RFXANK DNA-binding protein RFXANK in Homo sapiens

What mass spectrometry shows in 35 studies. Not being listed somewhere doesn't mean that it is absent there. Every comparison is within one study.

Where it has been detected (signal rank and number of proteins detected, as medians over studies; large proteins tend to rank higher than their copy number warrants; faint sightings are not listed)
pancreatic cancer cells | no. 3200 of 6300 (1 study)
HMy2.C1R cells | no. 4000 of 7700 (1 study)
THP-1 cells | no. 3200 of 4800 (1 study)
2-cell embryo | no. 3600 of 6100 (1 study)
K562 cells | no. 3900 of 5800 (1 study)
RKO cells | no. 4100 of 5900 (1 study)
SEM cells | no. 4900 of 8100 (1 study)
iPSC-derived microglia | no. 4400 of 6500 (1 study)
Mast97 cells | no. 5100 of 8700 (1 study)
TEX cells | no. 4600 of 6800 (1 study)
KCNR cells | no. 5200 of 8700 (1 study)
mobilized peripheral blood CD34+ cells | no. 5100 of 8300 (1 study)
SH-SY5Y cells | no. 5200 of 8700 (1 study)
NCI-H929 cells | no. 5200 of 8500 (1 study)
MAST109 cells | no. 5400 of 8700 (1 study)
mammary xenograft tumor (Homo sapiens with Mus musculus) | no. 5400 of 8100 (1 study)
JJN-3 cells | no. 5500 of 8400 (1 study)
induced pluripotent stem cells | no. 5300 of 7900 (1 study)
leukemic stem/progenitor cells | no. 5400 of 7800 (1 study)
OPM-2 cells | no. 5500 of 8100 (1 study)
MM.1S cells | no. 5600 of 8300 (1 study)
LNCaP cells | no. 5900 of 8800 (1 study)
D283 Med cells | no. 6100 of 9600 (1 study)
SW480 cells | no. 5900 of 8500 (1 study)
PC-3 cells | no. 6200 of 9000 (1 study)
NCI-H660 cells | no. 6500 of 9500 (1 study)

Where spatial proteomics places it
nucleus | NCI-H2009 cells

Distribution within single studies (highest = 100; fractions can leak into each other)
haematopoietic and lymphoid cancer cell lines 100, endometrium cancer cell lines 88, prostate cancer cell lines 79, bone cancer cell lines 74, down to pleura cancer cell lines 42
fractions of neural stem cells: nucleus 100, whole 32, cytosol 25

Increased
H9 human embryonic stem cells differentiating into induced neurons by NGN2 induction; day 1 vs day 0 of neuronal differentiation: 1.5-fold (n=2)
H9 human embryonic stem cells differentiating into induced neurons by NGN2 induction; day 4 vs day 0 of neuronal differentiation: 1.5-fold (n=2)
H9 human embryonic stem cells differentiating into induced neurons by NGN2 induction; day 6 vs day 0 of neuronal differentiation: 2.1-fold (n=2)
H9 human embryonic stem cells differentiating into induced neurons by NGN2 induction; day 8 vs day 0 of neuronal differentiation: 3.3-fold (n=2); this study has 2 more such comparisons
human induced pluripotent stem cells 201B7 vs human dermal fibroblasts HDF1388 in culture; iPSC 201B7 vs parental dermal fibroblasts: 2.8-fold (n=3)
human MIA PaCa-2 pancreatic cancer cells; hydroxychloroquine vs water control: quantified only in HCQ (n=3)

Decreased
human A375 melanoma cells; riboflavin-deficient vs 1 µM riboflavin medium, 144 h: 1.5-fold (n=5)
human Huh7 hepatoma cells; 10 mM FAC with copper vs untreated: 1.6-fold (n=4)
proliferative early-passage human IMR90 lung fibroblasts; DMAG-17 (3 days) vs untreated: 1.7-fold (n=3)
human hiPSC-derived Ngn2-induced neurons vs human hiPSCs; Ngn2-induced neurons (18 days) vs hiPSCs: quantified only in hiPSC (n=2)
pancreatic cells differentiated in vitro from human embryonic stem cell line HUES8; day 59 duct-like organoids vs day 13 pancreatic progenitors: 1.3-fold (n=3)
human PC3 cells; compound T (48 h) vs DMSO: 2.7-fold (n=3)
human ReNcell neural stem cells differentiated into neurons; day 18 vs day 0 of neuronal induction, 2D culture: 1.4-fold (n=2)

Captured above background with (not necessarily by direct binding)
biotinylated DNA pull-downs from nuclear extracts of human glioblastoma stem cells; IQGAP3 promoter region 1 DNA pull-down vs control pull-down: 8.9-fold (n=2)
biotinylated DNA pull-downs from nuclear extracts of human glioblastoma stem cells; IQGAP3 promoter region 2 DNA pull-down vs control pull-down: 9-fold (n=2)
co-immunoprecipitations from human HEK293 cells; PLPBP co-immunoprecipitation vs control IgG: quantified only in PLPBP IP (n=4)
anti-FLAG pull-downs from transiently transfected human HEK293tsa cells; FLAG-RFX7 pull-down vs empty FLAG vector pull-down: quantified only in FLAG-RFX7 (n=4)
DNA affinity pull-downs from nuclear extracts of human U2OS cells treated with Nutlin-3a, using the PDCD4 promoter probe; wild-type PDCD4 promoter probe vs X-box deletion mutant probe: 18-fold (n=4)

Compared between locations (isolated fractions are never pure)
Homo sapiens CD4+ T cells; nucleus vs cytosol, resting cells: 3-fold higher (n=3)
Homo sapiens; hiPS cells vs HEK293 cells, both carrying inducible KRAB-dCas9: 5.2-fold lower (n=3)
human neural stem cells; nucleus vs whole cell input: 3-fold higher (n=4)
human neural stem cells; nucleus vs cytosol: 3.9-fold higher (n=4)